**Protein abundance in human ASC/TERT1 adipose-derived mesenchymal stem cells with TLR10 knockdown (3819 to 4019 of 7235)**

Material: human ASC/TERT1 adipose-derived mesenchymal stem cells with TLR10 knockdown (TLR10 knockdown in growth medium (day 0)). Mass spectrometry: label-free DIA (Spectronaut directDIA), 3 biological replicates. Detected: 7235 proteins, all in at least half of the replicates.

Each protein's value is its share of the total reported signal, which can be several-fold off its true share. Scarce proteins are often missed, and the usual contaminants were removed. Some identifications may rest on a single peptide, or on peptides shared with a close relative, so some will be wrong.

3819. PAGE5, P antigen family member 5 — 16 ppm
3820. DCUN1D5, DCN1-like protein 5 — 16 ppm
3821. NCBP2, Nuclear cap-binding protein subunit 2 — 16 ppm
3822. GATAD2A, Transcriptional repressor p66-alpha — 16 ppm
3823. ZNF765, Zinc finger protein 765 — 16 ppm
3824. UBR2, E3 ubiquitin-protein ligase UBR2 — 16 ppm
3825. PCM1, Pericentriolar material 1 protein — 16 ppm
3826. YARS2, Tyrosine--tRNA ligase, mitochondrial — 16 ppm
3827. HABP4, Intracellular hyaluronan-binding protein 4 — 16 ppm
3828. CTSL, Procathepsin L — 16 ppm
3829. GNB1L, Guanine nucleotide-binding protein subunit beta-like protein 1 — 16 ppm
3830. TOE1, Target of EGR1 protein 1 — 16 ppm
3831. LAPTM4A, Lysosomal-associated transmembrane protein 4A — 16 ppm
3832. BCL11A, BCL11 transcription factor A — 16 ppm
3833. APOE, Apolipoprotein E — 16 ppm
3834. TSR2, Pre-rRNA-processing protein TSR2 homolog — 16 ppm
3835. PEAK1, Inactive tyrosine-protein kinase PEAK1 — 16 ppm
3836. TCF25, Ribosome quality control complex subunit TCF25 — 16 ppm
3837. STARD10, START domain-containing protein 10 — 16 ppm
3838. NUDT8, Mitochondrial coenzyme A diphosphatase NUDT8 — 16 ppm
3839. MTR, Methionine synthase — 16 ppm
3840. RANBP9, Ran-binding protein 9 — 16 ppm
3841. MADD, MAP kinase-activating death domain protein — 16 ppm
3842. NAA20, N-alpha-acetyltransferase 20 — 16 ppm
3843. SRP19, Signal recognition particle 19 kDa protein — 16 ppm
3844. CA12, Carbonic anhydrase 12 — 16 ppm
3845. POLR3F, DNA-directed RNA polymerase III subunit RPC6 — 16 ppm
3846. LRCH3, DISP complex protein LRCH3 — 16 ppm
3847. FAR1, Fatty acyl-CoA reductase 1 — 16 ppm
3848. ROBO3, Roundabout homolog 3 — 16 ppm
3849. EPS8L2, Epidermal growth factor receptor kinase substrate 8-like protein 2 — 16 ppm
3850. CLTCL1, Clathrin heavy chain 2 — 16 ppm
3851. KGD4, Alpha-ketoglutarate dehydrogenase component 4 — 16 ppm
3852. SMAD2, Mothers against decapentaplegic homolog 2 — 16 ppm
3853. KLHL5, Kelch-like protein 5 — 16 ppm
3854. TTC9C, Tetratricopeptide repeat protein 9C — 16 ppm
3855. COG4, Conserved oligomeric Golgi complex subunit 4 — 16 ppm
3856. HELZ, Probable helicase with zinc finger domain — 16 ppm
3857. RBM27, RNA-binding protein 27 — 16 ppm
3858. ELOVL1, Very long chain fatty acid elongase 1 — 16 ppm
3859. CCDC127, Coiled-coil domain-containing protein 127 — 16 ppm
3860. URI1, Unconventional prefoldin RPB5 interactor 1 — 16 ppm
3861. CMTM3, CKLF-like MARVEL transmembrane domain-containing protein 3 — 16 ppm
3862. RABEPK, Rab9 effector protein with kelch motifs — 16 ppm
3863. ALKBH5, RNA demethylase ALKBH5 — 16 ppm
3864. TMX4, Thioredoxin-related transmembrane protein 4 — 16 ppm
3865. AGTRAP, Type-1 angiotensin II receptor-associated protein — 16 ppm
3866. MGME1, Mitochondrial genome maintenance exonuclease 1 — 16 ppm
3867. DCUN1D1, DCN1-like protein 1 — 16 ppm
3868. PPP1R3G, Protein phosphatase 1 regulatory subunit 3G — 16 ppm
3869. PI4K2A, Phosphatidylinositol 4-kinase type 2-alpha — 16 ppm
3870. GEMIN4, Gem-associated protein 4 — 16 ppm
3871. PON2, Serum paraoxonase/arylesterase 2 — 16 ppm
3872. AGPAT4, 1-acyl-sn-glycerol-3-phosphate acyltransferase delta — 16 ppm
3873. SCYL2, SCY1-like protein 2 — 16 ppm
3874. ELOVL5, Very long chain fatty acid elongase 5 — 16 ppm
3875. CCDC43, Coiled-coil domain-containing protein 43 — 16 ppm
3876. AGAP3, Arf-GAP with GTPase, ANK repeat and PH domain-containing protein 3 — 16 ppm
3877. CTTNBP2NL, CTTNBP2 N-terminal-like protein — 16 ppm
3878. DCAKD, Dephospho-CoA kinase domain-containing protein — 16 ppm
3879. PHF3, PHD finger protein 3 — 15 ppm
3880. SYMPK, Symplekin — 15 ppm
3881. MAF1, Repressor of RNA polymerase III transcription MAF1 homolog — 15 ppm
3882. ARMC10, Armadillo repeat-containing protein 10 — 15 ppm
3883. AASS, Alpha-aminoadipic semialdehyde synthase, mitochondrial — 15 ppm
3884. DBT, Lipoamide acyltransferase component of branched-chain alpha-keto acid dehydrogenase complex, mitochondrial — 15 ppm
3885. DDX50, ATP-dependent RNA helicase DDX50 — 15 ppm
3886. SNCA, Alpha-synuclein — 15 ppm
3887. FAM120B, Constitutive coactivator of peroxisome proliferator-activated receptor gamma — 15 ppm
3888. GNA12, Guanine nucleotide-binding protein subunit alpha-12 — 15 ppm
3889. RAC2, Ras-related C3 botulinum toxin substrate 2 — 15 ppm
3890. TBRG4, FAST kinase domain-containing protein 4 — 15 ppm
3891. RDH13, Retinol dehydrogenase 13 — 15 ppm
3892. CALHM5, Calcium homeostasis modulator protein 5 — 15 ppm
3893. FAM20B, Glycosaminoglycan xylosylkinase — 15 ppm
3894. UBQLN4, Ubiquilin-4 — 15 ppm
3895. CDK5RAP3, CDK5 regulatory subunit-associated protein 3 — 15 ppm
3896. TOMM34, Mitochondrial import receptor subunit TOM34 — 15 ppm
3897. ARL2BP, ADP-ribosylation factor-like protein 2-binding protein — 15 ppm
3898. STRN4, Striatin-4 — 15 ppm
3899. WDR91, WD repeat-containing protein 91 — 15 ppm
3900. PHYH, Phytanoyl-CoA dioxygenase, peroxisomal — 15 ppm
3901. ABCC3, ATP-binding cassette sub-family C member 3 — 15 ppm
3902. ASAP2, Arf-GAP with SH3 domain, ANK repeat and PH domain-containing protein 2 — 15 ppm
3903. PIGO, GPI ethanolamine phosphate transferase 3, catalytic subunit — 15 ppm
3904. POP4, Ribonuclease P protein subunit p29 — 15 ppm
3905. MOSPD2, Motile sperm domain-containing protein 2 — 15 ppm
3906. XPO5, Exportin-5 — 15 ppm
3907. SAR1B, Small COPII coat GTPase SAR1B — 15 ppm
3908. HSPA14, Heat shock 70 kDa protein 14 — 15 ppm
3909. SPOUT1, 28S rRNA (uridine-N(3))-methyltransferase — 15 ppm
3910. LYRM2, LYR motif-containing protein 2 — 15 ppm
3911. SH3PXD2A, SH3 and PX domain-containing protein 2A — 15 ppm
3912. RNF20, E3 ubiquitin-protein ligase BRE1A — 15 ppm
3913. GTF3C4, General transcription factor 3C polypeptide 4 — 15 ppm
3914. ZNF143, Zinc finger protein 143 — 15 ppm
3915. ATP6AP1, V-type proton ATPase subunit S1 — 15 ppm
3916. BNIP3L, BCL2/adenovirus E1B 19 kDa protein-interacting protein 3-like — 15 ppm
3917. NME7, Nucleoside diphosphate kinase homolog 7 — 15 ppm
3918. TTLL13, Tubulin polyglutamylase TTLL13 — 15 ppm
3919. RIPOR1, Rho family-interacting cell polarization regulator 1 — 15 ppm
3920. MTARC1/MTARC2, Mitochondrial amidoxime-reducing component 1 — 15 ppm
3921. PLCB3, 1-phosphatidylinositol 4,5-bisphosphate phosphodiesterase beta-3 — 15 ppm
3922. MTIF2, Translation initiation factor IF-2, mitochondrial — 15 ppm
3923. CLDN11, Claudin-11 — 15 ppm
3924. WDR45B, WD repeat domain phosphoinositide-interacting protein 3 — 15 ppm
3925. TERT, Telomerase reverse transcriptase — 15 ppm
3926. CDC40, Pre-mRNA-processing factor 17 — 15 ppm
3927. PLEKHA8, Pleckstrin homology domain-containing family A member 8 — 15 ppm
3928. GSK3A, Glycogen synthase kinase-3 alpha — 15 ppm
3929. TAGLN, Transgelin — 15 ppm
3930. UBR7, Putative E3 ubiquitin-protein ligase UBR7 — 15 ppm
3931. CHURC1, Protein Churchill — 15 ppm
3932. ELP2, Elongator complex protein 2 — 15 ppm
3933. USP4, Ubiquitin carboxyl-terminal hydrolase 4 — 15 ppm
3934. GADD45GIP1, Large ribosomal subunit protein mL64 — 15 ppm
3935. ABCB8, Mitochondrial potassium channel ATP-binding subunit — 15 ppm
3936. ABCB10, ATP-binding cassette sub-family B member 10, mitochondrial — 15 ppm
3937. OSBPL6, Oxysterol-binding protein-related protein 6 — 15 ppm
3938. TTC19, Tetratricopeptide repeat protein 19, mitochondrial — 15 ppm
3939. CASP3, Caspase-3 — 15 ppm
3940. YIPF3, Protein YIPF3 — 15 ppm
3941. ATP6V1D, V-type proton ATPase subunit D — 15 ppm
3942. PRTFDC1, Phosphoribosyltransferase domain-containing protein 1 — 15 ppm
3943. MRPS15, Small ribosomal subunit protein uS15m — 15 ppm
3944. SEC22A, Vesicle-trafficking protein SEC22a — 15 ppm
3945. SYNPO, Synaptopodin — 15 ppm
3946. GATC, Glutamyl-tRNA(Gln) amidotransferase subunit C, mitochondrial — 15 ppm
3947. PTAR1, Protein prenyltransferase alpha subunit repeat-containing protein 1 — 15 ppm
3948. PLD1, Phospholipase D1 — 15 ppm
3949. ZNF768, Zinc finger protein 768 — 15 ppm
3950. SPIN1, Spindlin-1 — 15 ppm
3951. BABAM1, BRISC and BRCA1-A complex member 1 — 15 ppm
3952. NSMAF, Protein FAN — 15 ppm
3953. CBX1, Chromobox protein homolog 1 — 15 ppm
3954. RABGAP1L, Rab GTPase-activating protein 1-like — 15 ppm
3955. CPNE2, Copine-2 — 15 ppm
3956. RPRD2, Regulation of nuclear pre-mRNA domain-containing protein 2 — 15 ppm
3957. CWC27, Spliceosome-associated protein CWC27 homolog — 15 ppm
3958. TMEM209, Transmembrane protein 209 — 15 ppm
3959. DNAH8, Dynein axonemal heavy chain 8 — 15 ppm
3960. TCF4, Transcription factor 4 — 15 ppm
3961. FN3KRP, Ketosamine-3-kinase — 15 ppm
3962. NFATC4, Nuclear factor of activated T-cells, cytoplasmic 4 — 15 ppm
3963. TFCP2, Alpha-globin transcription factor CP2 — 15 ppm
3964. MIOS, GATOR2 complex protein MIOS — 15 ppm
3965. CUL7, Cullin-7 — 15 ppm
3966. AP4S1, AP-4 complex subunit sigma-1 — 15 ppm
3967. KIF13A, Kinesin-like protein KIF13A — 15 ppm
3968. ZFAND6, AN1-type zinc finger protein 6 — 15 ppm
3969. ARHGAP5, Rho GTPase-activating protein 5 — 15 ppm
3970. BRK1, Protein BRICK1 — 15 ppm
3971. STAM, Signal transducing adapter molecule 1 — 15 ppm
3972. SLC4A7, Sodium bicarbonate cotransporter 3 — 15 ppm
3973. POLR1A, DNA-directed RNA polymerase I subunit RPA1 — 15 ppm
3974. TSSC4, U5 small nuclear ribonucleoprotein TSSC4 — 15 ppm
3975. COPS7B, COP9 signalosome complex subunit 7b — 15 ppm
3976. HSD17B11, Estradiol 17-beta-dehydrogenase 11 — 15 ppm
3977. LGALS8, Galectin-8 — 15 ppm
3978. SLC7A1, High affinity cationic amino acid transporter 1 — 15 ppm
3979. RFC3, Replication factor C subunit 3 — 15 ppm
3980. GLA, Alpha-galactosidase A — 15 ppm
3981. E2F4, Transcription factor E2F4 — 15 ppm
3982. P2RX2, P2X purinoceptor 2 — 15 ppm
3983. GCC2, GRIP and coiled-coil domain-containing protein 2 — 15 ppm
3984. SH3D19, SH3 domain-containing protein 19 — 15 ppm
3985. CHCHD5, Coiled-coil-helix-coiled-coil-helix domain-containing protein 5 — 15 ppm
3986. ARK2N, Protein ARK2N — 15 ppm
3987. INIP, SOSS complex subunit C — 15 ppm
3988. MED8, Mediator of RNA polymerase II transcription subunit 8 — 14 ppm
3989. RMND1, Required for meiotic nuclear division protein 1 homolog — 14 ppm
3990. UBE4B, Ubiquitin conjugation factor E4 B — 14 ppm
3991. PNKD, Probable thioesterase PNKD — 14 ppm
3992. COA6, Cytochrome c oxidase assembly factor 6 homolog — 14 ppm
3993. ZFYVE16, Zinc finger FYVE domain-containing protein 16 — 14 ppm
3994. ATRAID, All-trans retinoic acid-induced differentiation factor — 14 ppm
3995. UBAC2, Ubiquitin-associated domain-containing protein 2 — 14 ppm
3996. ASDURF, ASNSD1 upstream open reading frame protein — 14 ppm
3997. NDUFAF4, NADH dehydrogenase [ubiquinone] 1 alpha subcomplex assembly factor 4 — 14 ppm
3998. CBL, E3 ubiquitin-protein ligase CBL — 14 ppm
3999. MAPKAPK2, MAP kinase-activated protein kinase 2 — 14 ppm
4000. TUBGCP3, Gamma-tubulin complex component 3 — 14 ppm
4001. TP53RK, EKC/KEOPS complex subunit TP53RK — 14 ppm
4002. ARHGEF40, Rho guanine nucleotide exchange factor 40 — 14 ppm
4003. ZNF330, Zinc finger protein 330 — 14 ppm
4004. TRAPPC10, Trafficking protein particle complex subunit 10 — 14 ppm
4005. RTN3, Reticulon-3 — 14 ppm
4006. NSMCE3, Non-structural maintenance of chromosomes element 3 homolog — 14 ppm
4007. TMEM184C, Transmembrane protein 184C — 14 ppm
4008. HCCS, Holocytochrome c-type synthase — 14 ppm
4009. RAB4B, Ras-related protein Rab-4B — 14 ppm
4010. ENPEP, Glutamyl aminopeptidase — 14 ppm
4011. DUSP12, Dual specificity protein phosphatase 12 — 14 ppm
4012. SNX7, Sorting nexin-7 — 14 ppm
4013. GREM1, Gremlin-1 — 14 ppm
4014. AFAP1, Actin filament-associated protein 1 — 14 ppm
4015. SYS1, Protein SYS1 homolog — 14 ppm
4016. GGA1, ADP-ribosylation factor-binding protein GGA1 — 14 ppm
4017. NUDT19, Acyl-coenzyme A diphosphatase NUDT19 — 14 ppm
4018. HDAC3, Histone deacetylase 3 — 14 ppm
4019. ABLIM3, Actin-binding LIM protein 3 — 14 ppm